== rho, Transcription termination factor Rho, Bacteroides thetaiotaomicron ==

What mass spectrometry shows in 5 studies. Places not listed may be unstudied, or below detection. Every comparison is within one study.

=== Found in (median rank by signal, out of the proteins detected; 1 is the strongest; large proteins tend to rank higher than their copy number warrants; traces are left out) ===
* cultured cells; rank 210 of 1900 (4 studies, 29 to 280)
* cultured cells (Bacteroides thetaiotaomicron with Agathobacter rectalis); rank 250 of 2000 (1 study)

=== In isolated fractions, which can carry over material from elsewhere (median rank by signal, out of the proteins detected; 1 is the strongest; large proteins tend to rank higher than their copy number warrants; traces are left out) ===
* cultured cells, membranes; rank 110 of 3200 (1 study)